BN2 proximity labeling around doxycycline-induced APEX2-ILK in human cultured cells

Integrin-linked kinase (ILK) was fused to the engineered peroxidase APEX2 and expressed from a doxycycline-inducible construct in human cultured cells. Cells were given the biotin-naphthylamine probe BN2, which binds APEX2 and tags nearby proteins with biotin. Tagged proteins were captured on streptavidin beads. Cells without doxycycline, which do not express the fusion, served as the background control.

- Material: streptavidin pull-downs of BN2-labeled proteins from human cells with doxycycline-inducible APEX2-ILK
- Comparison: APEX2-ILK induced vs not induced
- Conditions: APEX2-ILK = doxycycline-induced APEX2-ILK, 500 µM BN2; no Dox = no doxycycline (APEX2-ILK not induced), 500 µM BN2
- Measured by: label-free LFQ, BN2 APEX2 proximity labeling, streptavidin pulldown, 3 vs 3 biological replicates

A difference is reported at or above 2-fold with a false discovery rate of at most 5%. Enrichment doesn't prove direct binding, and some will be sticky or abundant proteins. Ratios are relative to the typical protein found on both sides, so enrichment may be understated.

Of 2757 proteins compared, 76 were enriched.

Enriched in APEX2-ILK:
symbol	description	factor	replicates agreeing
ILK	Scaffold protein ILK	80×	3/3
RSU1	Ras suppressor protein 1	45×	3/3
LIMS1	LIM and senescent cell antigen-like-containing domain protein 1	29×	3/3
PARVA	Alpha-parvin	13×	3/3
PARVB	Beta-parvin	11×	3/3
INTS8	Integrator complex subunit 8	8.6×	3/3
PPP2R1B	Serine/threonine-protein phosphatase 2A 65 kDa regulatory subunit A beta isoform	8.4×	3/3
TP53BP1	TP53-binding protein 1	5.5×	3/3
TNPO2	Transportin-2	5.5×	3/3
USP11	Ubiquitin carboxyl-terminal hydrolase 11	5.4×	3/3
WDFY3	WD repeat and FYVE domain-containing protein 3	5.1×	3/3
PLXNB2	Plexin-B2	4.7×	3/3
NFKB2	Nuclear factor NF-kappa-B p100 subunit	4.6×	3/3
CCT2	T-complex protein 1 subunit beta	4.1×	3/3
HEATR5B	HEAT repeat-containing protein 5B	4×	3/3
PDXDC1	Pyridoxal-dependent decarboxylase domain-containing protein 1	3.7×	3/3
MSH3	DNA mismatch repair protein Msh3	3.6×	3/3
COG6	Conserved oligomeric Golgi complex subunit 6	3.4×	3/3
SPG11	Spatacsin	3.3×	3/3
QKI	KH domain-containing RNA-binding protein QKI	3.3×	3/3
BAG2	BAG family molecular chaperone regulator 2	3.2×	3/3
PCNT	Pericentrin	3.1×	3/3
INTS3	Integrator complex subunit 3	3×	3/3
PBRM1	Protein polybromo-1	2.9×	3/3
YEATS2	YEATS domain-containing protein 2	2.9×	3/3
COG4	Conserved oligomeric Golgi complex subunit 4	2.8×	3/3
MYO5A	Unconventional myosin-Va	2.8×	3/3
MED12	Mediator of RNA polymerase II transcription subunit 12	2.7×	3/3
ATP6V1C1	V-type proton ATPase subunit C 1	2.6×	3/3
SV2A	Synaptic vesicle glycoprotein 2A	2.6×	3/3
MCUB	Calcium uniporter regulatory subunit MCUb, mitochondrial	2.5×	3/3
USP48	Ubiquitin carboxyl-terminal hydrolase 48	2.5×	3/3
INTS10	Integrator complex subunit 10	2.5×	3/3
TRRAP	Transformation/transcription domain-associated protein	2.5×	3/3
SYNE2	Nesprin-2	2.5×	3/3
ZFC3H1	Zinc finger C3H1 domain-containing protein	2.4×	3/3
HSPA1B/HSPA1A	Heat shock 70 kDa protein 1B	2.4×	3/3
SYNE1	Nesprin-1	2.4×	3/3
PAF1	RNA polymerase II-associated factor 1 homolog	2.4×	2/2
LRP1	Prolow-density lipoprotein receptor-related protein 1	2.4×	3/3
EXOC6	Exocyst complex component 6	2.4×	3/3
SLC7A1	High affinity cationic amino acid transporter 1	2.4×	3/3
GEMIN8	Gem-associated protein 8	2.3×	3/3
EXOC5	Exocyst complex component 5	2.3×	3/3
YWHAH	14-3-3 protein eta	2.3×	3/3
HEATR5A	HEAT repeat-containing protein 5A	2.3×	3/3
ITPR2	Inositol 1,4,5-trisphosphate-gated calcium channel ITPR2	2.3×	3/3
TMEM214	Transmembrane protein 214	2.3×	3/3
ZSWIM8	Zinc finger SWIM domain-containing protein 8	2.3×	3/3
NUMB	Protein numb homolog	2.3×	3/3
TMBIM6	Bax inhibitor 1	2.3×	3/3
DBN1	Drebrin	2.3×	3/3
GOLGB1	Golgin subfamily B member 1	2.2×	3/3
NGLY1	Peptide-N(4)-(N-acetyl-beta-glucosaminyl)asparagine amidase	2.2×	3/3
ZMYM4	Zinc finger MYM-type protein 4	2.2×	3/3
ERH	Enhancer of rudimentary homolog	2.2×	3/3
FXR2	RNA-binding protein FXR2	2.2×	3/3
SLC7A11	Cystine/glutamate transporter	2.1×	3/3
DOCK5	Dedicator of cytokinesis protein 5	2.1×	3/3
WASF2	Actin-binding protein WASF2	2.1×	3/3
ANAPC4	Anaphase-promoting complex subunit 4	2.1×	3/3
CLTB	Clathrin light chain B	2.1×	3/3
KLC2	Kinesin light chain 2	2.1×	3/3
USO1	General vesicular transport factor p115	2.1×	3/3
ZMYM3	Zinc finger MYM-type protein 3	2.1×	3/3
STUB1	E3 ubiquitin-protein ligase CHIP	2.1×	3/3
CUL5	Cullin-5	2.1×	3/3
BTAF1	TATA-binding protein-associated factor 172	2.1×	3/3
HTT	Huntingtin	2×	3/3
VPS53	Vacuolar protein sorting-associated protein 53 homolog	2×	3/3
HERC1	Probable E3 ubiquitin-protein ligase HERC1	2×	3/3
PIKFYVE	1-phosphatidylinositol 3-phosphate 5-kinase	2×	3/3
MTOR	Serine/threonine-protein kinase mTOR	2×	3/3
VPS8	Vacuolar protein sorting-associated protein 8 homolog	2×	3/3

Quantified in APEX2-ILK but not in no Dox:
symbol	protein name	replicates detected
EXOC7	Exocyst complex component 7	3/3
ACBD3	Golgi resident protein GCP60	3/3

ILK itself and its core partners lead the list. PINCH-1 (LIMS1), alpha- and beta-parvin and Ras suppressor protein 1 form the well-known ILK–PINCH–parvin adhesion complex with RSU1 bound to PINCH. Proteins further down are a mix of nuclear, Golgi and cytoplasmic factors, and some may be labeled by chance rather than being stable partners.